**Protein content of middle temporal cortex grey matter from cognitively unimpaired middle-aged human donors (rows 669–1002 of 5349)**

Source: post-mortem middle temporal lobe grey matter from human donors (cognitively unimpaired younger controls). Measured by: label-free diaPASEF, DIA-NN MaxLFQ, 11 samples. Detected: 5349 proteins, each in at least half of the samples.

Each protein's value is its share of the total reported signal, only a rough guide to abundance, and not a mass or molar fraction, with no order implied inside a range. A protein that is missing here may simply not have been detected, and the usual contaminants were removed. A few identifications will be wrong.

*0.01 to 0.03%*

| gene | protein |
| --- | --- |
| A0A6Q8PF18 | readthrough, RING-type E3 ubiquitin transferase |
| AAK1 | AP2-associated protein kinase 1 |
| ABI1 | Abl interactor 1 |
| ABR | Active breakpoint cluster region-related protein |
| ACAA2 | 3-ketoacyl-CoA thiolase, mitochondrial |
| ACAT1 | Acetyl-CoA acetyltransferase, mitochondrial |
| ACLY | ATP-citrate synthase |
| ACOT9 | Acyl-coenzyme A thioesterase 9, mitochondrial |
| ACSL6 | Long-chain-fatty-acid--CoA ligase 6 |
| ADAM22 | Disintegrin and metalloproteinase domain-containing protein 22 |
| ADAM23 | Disintegrin and metalloproteinase domain-containing protein 23 |
| ADH5 | Alcohol dehydrogenase class-3 |
| AFG3L2 | Mitochondrial inner membrane m-AAA protease component AFG3L2 |
| AGAP3 | Arf-GAP with GTPase, ANK repeat and PH domain-containing protein 3 |
| AHCY | Adenosylhomocysteinase |
| AHSA1 | Activator of 90 kDa heat shock protein ATPase homolog 1 |
| AIFM1 | Apoptosis-inducing factor 1, mitochondrial |
| AK4 | Adenylate kinase 4, mitochondrial |
| AKR1A1 | Aldo-keto reductase family 1 member A1 |
| ALDH4A1 | Delta-1-pyrroline-5-carboxylate dehydrogenase, mitochondrial |
| ANK3 | Ankyrin-3 |
| ANKS1B | Ankyrin repeat and sterile alpha motif domain-containing protein 1B |
| ANXA7 | Annexin A7 |
| AP1B1 | AP-1 complex subunit beta-1 |
| AP1G1 | AP-1 complex subunit gamma-1 |
| AP1M1 | AP-1 complex subunit mu-1 |
| AP3B1 | AP-3 complex subunit beta-1 |
| AP3B2 | AP-3 complex subunit beta-2 |
| AP3D1 | AP-3 complex subunit delta-1 |
| AP3M2 | AP-3 complex subunit mu-2 |
| ARF5 | ADP-ribosylation factor 5 |
| ARFGAP1 | ADP-ribosylation factor GTPase-activating protein 1 |
| ARHGEF18 | Rho guanine nucleotide exchange factor 18 |
| ARHGEF2 | Rho guanine nucleotide exchange factor 2 |
| ARL3 | ADP-ribosylation factor-like protein 3 |
| ATAD3A | ATPase family AAA domain-containing protein 3A |
| ATIC | Bifunctional purine biosynthesis protein ATIC |
| ATP2B3 | Plasma membrane calcium-transporting ATPase 3 |
| ATP5MJ | ATP synthase F(0) complex subunit j, mitochondrial |
| ATP6V0C | V-type proton ATPase 16 kDa proteolipid subunit c |
| BAIAP2 | BAR/IMD domain-containing adapter protein 2 |
| BSCL2 | Seipin |
| BSN | Protein bassoon |
| CA2 | Carbonic anhydrase 2 |
| CA4 | Carbonic anhydrase 4 |
| CAB39 | Calcium-binding protein 39 |
| CACNA2D2 | Voltage-dependent calcium channel subunit alpha-2/delta-2 |
| CALR | Calreticulin |
| CAPNS1 | Calpain small subunit 1 |
| CCT5 | T-complex protein 1 subunit epsilon |
| CD200 | OX-2 membrane glycoprotein |
| CD81 | CD81 antigen |
| CD82 | CD82 antigen |
| CDC37 | Hsp90 co-chaperone Cdc37 |
| CDH13 | Cadherin-13 |
| CHL1 | Neural cell adhesion molecule L1-like protein |
| CLASP2 | CLIP-associating protein 2 |
| CNTNAP2 | Contactin-associated protein-like 2 |
| COPS4 | COP9 signalosome complex subunit 4 |
| COPS6 | COP9 signalosome complex subunit 6 |
| COTL1 | Coactosin-like protein |
| COX7A1 | Cytochrome c oxidase subunit 7A1, mitochondrial |
| CRIP2 | Cysteine-rich protein 2 |
| CRKL | Crk-like protein |
| CRYZ | Quinone oxidoreductase |
| CSE1L | Exportin-2 |
| CSNK2A1 | Casein kinase II subunit alpha |
| CSNK2A2 | Casein kinase II subunit alpha' |
| CTTN | Src substrate cortactin |
| CUL5 | Cullin-5 |
| CYB5R1 | NADH-cytochrome b5 reductase 1 |
| DARS1 | Aspartate--tRNA ligase, cytoplasmic |
| DBN1 | Drebrin |
| DBNL | Drebrin-like protein |
| DCTN3 | Dynactin subunit 3 |
| DDX39B | Spliceosome RNA helicase DDX39B |
| DDX5 | Probable ATP-dependent RNA helicase DDX5 |
| DHX9 | ATP-dependent RNA helicase A |
| DIRAS2 | GTP-binding protein Di-Ras2 |
| DLG2 | Isoform of Q15700, Discs large MAGUK scaffold protein 2 |
| DNAJA2 | DnaJ homolog subfamily A member 2 |
| DNAJB2 | DnaJ homolog subfamily B member 2 |
| DNAJB4 | DnaJ homolog subfamily B member 4 |
| DNAJB6 | DnaJ homolog subfamily B member 6 |
| DPP10 | Inactive dipeptidyl peptidase 10 |
| DPYSL4 | Dihydropyrimidinase-related protein 4 |
| DPYSL5 | Dihydropyrimidinase-related protein 5 |
| DUSP3 | Dual specificity protein phosphatase 3 |
| DYNC1I1 | Cytoplasmic dynein 1 intermediate chain 1 |
| DYNLL2 | Dynein light chain 2, cytoplasmic |
| ECHS1 | Enoyl-CoA hydratase, mitochondrial |
| EEF1B2 | Elongation factor 1-beta |
| EEF1D | Isoform of P29692, Elongation factor 1-delta |
| EFHD2 | EF-hand domain-containing protein D2 |
| EHD1 | EH domain-containing protein 1 |
| EIF4H | Eukaryotic translation initiation factor 4H |
| ELAVL3 | ELAV-like protein 3 |
| ENOPH1 | Enolase-phosphatase E1 |
| EPB41L2 | Isoform of O43491, Erythrocyte membrane protein band 4.1 like 2 |
| EPN1 | Epsin-1 |
| EPS15L1 | Epidermal growth factor receptor substrate 15-like 1 |
| ETFA | Electron transfer flavoprotein subunit alpha, mitochondrial |
| FABP7 | Fatty acid-binding protein, brain |
| FASN | Fatty acid synthase |
| FDPS | Farnesyl pyrophosphate synthase |
| FHL1 | Four and a half LIM domains protein 1 |
| FXR1 | Isoform of P51114, RNA-binding protein FXR1 |
| GANAB | Neutral alpha-glucosidase AB |
| GDAP1L1 | Ganglioside-induced differentiation-associated protein 1-like 1 |
| GIT1 | ARF GTPase-activating protein GIT1 |
| GNA11 | Guanine nucleotide-binding protein subunit alpha-11 |
| GNA13 | Guanine nucleotide-binding protein subunit alpha-13 |
| GNB5 | Guanine nucleotide-binding protein subunit beta-5 |
| GNL1 | Guanine nucleotide-binding protein-like 1 |
| GPHN | Gephyrin |
| GPS1 | COP9 signalosome complex subunit 1 |
| GRIA2 | Glutamate receptor 2 |
| GRIA3 | Glutamate receptor 3 |
| GRM3 | Metabotropic glutamate receptor 3 |
| GSK3A | Glycogen synthase kinase-3 alpha |
| GSS | Glutathione synthetase |
| GSTM2 | Glutathione S-transferase Mu 2 |
| GSTM5 | Glutathione S-transferase Mu 5 |
| GUK1 | Guanylate kinase |
| HGS | Hepatocyte growth factor-regulated tyrosine kinase substrate |
| HINT1 | Adenosine 5'-monophosphoramidase HINT1 |
| HNRNPD | Heterogeneous nuclear ribonucleoprotein D0 |
| HNRNPH3 | Heterogeneous nuclear ribonucleoprotein H3 |
| HNRNPM | Heterogeneous nuclear ribonucleoprotein M |
| HNRNPR | Heterogeneous nuclear ribonucleoprotein R |
| HOMER1 | Homer protein homolog 1 |
| HP1BP3 | Heterochromatin protein 1-binding protein 3 |
| HRAS | GTPase HRas |
| HSPA4L | Heat shock 70 kDa protein 4L |
| ICAM5 | Intercellular adhesion molecule 5 |
| IGFBP7 | Insulin-like growth factor-binding protein 7 |
| IGHG1 | Immunoglobulin heavy constant gamma 1 |
| IGSF21 | Immunoglobulin superfamily member 21 |
| INPP4A | Inositol polyphosphate-4-phosphatase type I A |
| JCHAIN | Isoform of P01591, Joining chain of multimeric IgA and IgM |
| JUP | Junction plakoglobin |
| KCNA1 | Potassium voltage-gated channel subfamily A member 1 |
| KIF2A | Kinesin-like protein KIF2A |
| KLC2 | Kinesin light chain 2 |
| KYAT3 | Kynurenine--oxoglutarate transaminase 3 |
| LAMB2 | Laminin subunit beta-2 |
| LAMP1 | Lysosome-associated membrane glycoprotein 1 |
| LAMP2 | Lysosome-associated membrane glycoprotein 2 |
| LANCL2 | LanC-like protein 2 |
| LASP1 | LIM and SH3 domain protein 1 |
| LCP1 | Plastin-2 |
| LIN7A | Protein lin-7 homolog A |
| LMNA | Prelamin-A/C |
| LONP1 | Isoform of P36776, Lon protease homolog, mitochondrial |
| LRPPRC | Leucine-rich PPR motif-containing protein, mitochondrial |
| LRRC47 | Leucine-rich repeat-containing protein 47 |
| LRRC57 | Leucine-rich repeat-containing protein 57 |
| MACF1 | Isoform of Q9UPN3, Microtubule actin crosslinking factor 1 |
| MAPK10 | Mitogen-activated protein kinase 10 |
| MAPK3 | Mitogen-activated protein kinase 3 |
| MARK2 | Isoform of Q7KZI7, non-specific serine/threonine protein kinase |
| MATR3 | Isoform of P43243, Matrin 3 |
| MFF | Mitochondrial fission factor |
| MPC1 | Mitochondrial pyruvate carrier 1 |
| MPP2 | Isoform of Q14168, MAGUK p55 scaffold protein 2 |
| MRAS | Ras-related protein M-Ras |
| MTHFD1 | C-1-tetrahydrofolate synthase, cytoplasmic |
| MTX2 | Metaxin-2 |
| MYH14 | Myosin-14 |
| MYH9 | Isoform of P35579, Myosin heavy chain 9 |
| MYL12B | Myosin regulatory light chain 12B |
| NAP1L4 | Nucleosome assembly protein 1-like 4 |
| NCL | Nucleolin |
| NDRG3 | Protein NDRG3 |
| NDUFA3 | NADH dehydrogenase [ubiquinone] 1 alpha subcomplex subunit 3 |
| NDUFB7 | NADH dehydrogenase [ubiquinone] 1 beta subcomplex subunit 7 |
| NDUFB9 | NADH dehydrogenase [ubiquinone] 1 beta subcomplex subunit 9 |
| NDUFS4 | NADH dehydrogenase [ubiquinone] iron-sulfur protein 4, mitochondrial |
| NDUFS5 | NADH dehydrogenase [ubiquinone] iron-sulfur protein 5 |
| NECAB1 | N-terminal EF-hand calcium-binding protein 1 |
| NECAB2 | N-terminal EF-hand calcium-binding protein 2 |
| NF2 | Merlin |
| NPM1 | Nucleophosmin |
| OCIAD1 | OCIA domain-containing protein 1 |
| OGT | UDP-N-acetylglucosamine--peptide N-acetylglucosaminyltransferase 110 kDa subunit |
| OLA1 | Obg-like ATPase 1 |
| OLFM1 | Noelin |
| PABPC1 | Polyadenylate-binding protein 1 |
| PACS1 | Phosphofurin acidic cluster sorting protein 1 |
| PADI2 | Protein-arginine deiminase type-2 |
| PAICS | Bifunctional phosphoribosylaminoimidazole carboxylase/phosphoribosylaminoimidazole succinocarboxamide synthetase |
| PALS2 | Protein PALS2 |
| PC | Pyruvate carboxylase, mitochondrial |
| PCDH1 | Protocadherin-1 |
| PCMT1 | Protein-L-isoaspartate(D-aspartate) O-methyltransferase |
| PCYOX1 | Prenylcysteine oxidase 1 |
| PDCD6IP | Programmed cell death 6-interacting protein |
| PDE1A | Dual specificity calcium/calmodulin-dependent 3',5'-cyclic nucleotide phosphodiesterase 1A |
| PDE2A | cGMP-dependent 3',5'-cyclic phosphodiesterase |
| PDK3 | [Pyruvate dehydrogenase (acetyl-transferring)] kinase isozyme 3, mitochondrial |
| PGD | 6-phosphogluconate dehydrogenase, decarboxylating |
| PGLS | 6-phosphogluconolactonase |
| PHYHIPL | Phytanoyl-CoA hydroxylase-interacting protein-like |
| PI4KA | Phosphatidylinositol 4-kinase alpha |
| PIP4K2A | Phosphatidylinositol 5-phosphate 4-kinase type-2 alpha |
| PIP4K2B | Phosphatidylinositol 5-phosphate 4-kinase type-2 beta |
| PIP4K2C | Phosphatidylinositol 5-phosphate 4-kinase type-2 gamma |
| PITPNA | Phosphatidylinositol transfer protein alpha isoform |
| PLXNA1 | Plexin-A1 |
| PLXNA4 | Plexin-A4 |
| PPFIA2 | Liprin-alpha-2 |
| PPP1R7 | Protein phosphatase 1 regulatory subunit 7 |
| PPP2R2A | Serine/threonine-protein phosphatase 2A 55 kDa regulatory subunit B alpha isoform |
| PPP3CB | Serine/threonine-protein phosphatase 2B catalytic subunit beta isoform |
| PRDX6 | Peroxiredoxin-6 |
| PRKAR2A | cAMP-dependent protein kinase type II-alpha regulatory subunit |
| PSMA1 | Proteasome subunit alpha type-1 |
| PSMA3 | Proteasome subunit alpha type-3 |
| PSMA4 | Proteasome subunit alpha type-4 |
| PSMA6 | Proteasome subunit alpha type-6 |
| PSMA7 | Proteasome subunit alpha type-7 |
| PSMB4 | Proteasome subunit beta type-4 |
| PSMB5 | Proteasome subunit beta type-5 |
| PSMB6 | Proteasome subunit beta type-6 |
| PSMC1 | 26S proteasome regulatory subunit 4 |
| PSMC2 | 26S proteasome regulatory subunit 7 |
| PSMC5 | 26S proteasome regulatory subunit 8 |
| PSMD2 | 26S proteasome non-ATPase regulatory subunit 2 |
| PTGFRN | Prostaglandin F2 receptor negative regulator |
| PTPN23 | Tyrosine-protein phosphatase non-receptor type 23 |
| PYGM | Glycogen phosphorylase, muscle form |
| RAB18 | Ras-related protein Rab-18 |
| RAB1A | Ras-related protein Rab-1A |
| RAB27A | Ras-related protein Rab-27A |
| RAB4B | Ras-related protein Rab-4B |
| RAB9A | Ras-related protein Rab-9A |
| RGS7 | Regulator of G-protein signaling 7 |
| RHOT1 | Mitochondrial Rho GTPase 1 |
| RNH1 | Ribonuclease inhibitor |
| ROGDI | Protein rogdi homolog |
| RPL10A | Large ribosomal subunit protein uL1 |
| RPL12 | Large ribosomal subunit protein uL11 |
| RPL13 | Large ribosomal subunit protein eL13 |
| RPL26 | Large ribosomal subunit protein uL24 |
| RPL27 | Large ribosomal subunit protein eL27 |
| RPL27A | Large ribosomal subunit protein uL15 |
| RPL31 | Large ribosomal subunit protein eL31 |
| RPL4 | Large ribosomal subunit protein uL4 |
| RPL7 | Large ribosomal subunit protein uL30 |
| RPL8 | Large ribosomal subunit protein uL2 |
| RPS10 | Small ribosomal subunit protein eS10 |
| RPS13 | Small ribosomal subunit protein uS15 |
| RPS14 | Small ribosomal subunit protein uS11 |
| RPS15A | Small ribosomal subunit protein uS8 |
| RPS18 | Small ribosomal subunit protein uS13 |
| RPS19 | Small ribosomal subunit protein eS19 |
| RPS2 | Small ribosomal subunit protein uS5 |
| RPS3A | Small ribosomal subunit protein eS1 |
| RPSA | Small ribosomal subunit protein uS2 |
| SACM1L | Phosphatidylinositol-3-phosphatase SAC1 |
| SAMM50 | Sorting and assembly machinery component 50 homolog |
| SARS1 | Serine--tRNA ligase, cytoplasmic |
| SCAMP1 | Secretory carrier-associated membrane protein 1 |
| SCAMP5 | Secretory carrier-associated membrane protein 5 |
| SCARB2 | Lysosome membrane protein 2 |
| SCN2B | Sodium channel regulatory subunit beta-2 |
| SEC22B | Vesicle-trafficking protein SEC22b |
| SET | Protein SET |
| SFPQ | Splicing factor, proline- and glutamine-rich |
| SFXN5 | Sideroflexin-5 |
| SH3BGRL3 | SH3 domain-binding glutamic acid-rich-like protein 3 |
| SLC14A1 | Urea transporter 1 |
| SLC24A2 | Sodium/potassium/calcium exchanger 2 |
| SLC2A1 | Solute carrier family 2, facilitated glucose transporter member 1 |
| SLC44A1 | Choline transporter-like protein 1 |
| SLC44A2 | Choline transporter-like protein 2 |
| SLC6A11 | Sodium- and chloride-dependent GABA transporter 3 |
| SMAP1 | Stromal membrane-associated protein 1 |
| SNRPB | Small nuclear ribonucleoprotein-associated proteins B and B' |
| SNRPD3 | Small nuclear ribonucleoprotein Sm D3 |
| SNRPE | Small nuclear ribonucleoprotein E |
| SNX1 | Sorting nexin-1 |
| SNX3 | Sorting nexin-3 |
| SNX4 | Sorting nexin-4 |
| SRC | Proto-oncogene tyrosine-protein kinase Src |
| SRSF1 | Serine/arginine-rich splicing factor 1 |
| SRSF2 | Serine/arginine-rich splicing factor 2 |
| SRSF3 | Serine/arginine-rich splicing factor 3 |
| SRSF4 | Serine/arginine-rich splicing factor 4 |
| STMN1 | Stathmin |
| STOM | Stomatin |
| STOML2 | Stomatin-like protein 2, mitochondrial |
| STX12 | Syntaxin-12 |
| STX7 | Syntaxin-7 |
| SURF4 | Surfeit locus protein 4 |
| SYNGAP1 | Isoform of Q96PV0, Synaptic Ras GTPase activating protein 1 |
| SYNPR | Synaptoporin |
| SYT11 | Synaptotagmin-11 |
| SYT7 | Synaptotagmin-7 |
| TBC1D24 | TBC1 domain family member 24 |
| TBCB | Tubulin-folding cofactor B |
| TFG | Protein TFG |
| TLN1 | Talin-1 |
| TMEM30A | Cell cycle control protein 50A |
| TMEM33 | Transmembrane protein 33 |
| TMEM65 | Transmembrane protein 65 |
| TMX4 | Thioredoxin-related transmembrane protein 4 |
| TNIK | TRAF2 and NCK-interacting protein kinase |
| TOLLIP | Toll-interacting protein |
| TOMM20 | Mitochondrial import receptor subunit TOM20 homolog |
| TPD52 | Tumor protein D52 |
| TPM4 | Tropomyosin alpha-4 chain |
| TRAP1 | Heat shock protein 75 kDa, mitochondrial |
| TSC2 | Tuberin |
| TSPAN7 | Tetraspanin-7 |
| TTYH1 | Protein tweety homolog 1 |
| TUBB6 | Tubulin beta-6 chain |
| UBE2D3 | Ubiquitin-conjugating enzyme E2 D3 |
| UBE2M | NEDD8-conjugating enzyme Ubc12 |
| UBXN6 | UBX domain-containing protein 6 |
| UQCRQ | Cytochrome b-c1 complex subunit 8 |
| USO1 | General vesicular transport factor p115 |
| VAMP1 | Vesicle-associated membrane protein 1 |
| VCL | Vinculin |
| VPS26A | Vacuolar protein sorting-associated protein 26A |
| VPS29 | Vacuolar protein sorting-associated protein 29 |
| VPS4A | Vacuolar protein sorting-associated protein 4A |
| WASF1 | Actin-binding protein WASF1 |
| WDR13 | WD repeat-containing protein 13 |
| WDR37 | WD repeat-containing protein 37 |
| WDR7 | WD repeat-containing protein 7 |
| XPO1 | Exportin-1 |
| XRCC6 | X-ray repair cross-complementing protein 6 |
| YKT6 | Synaptobrevin homolog YKT6 |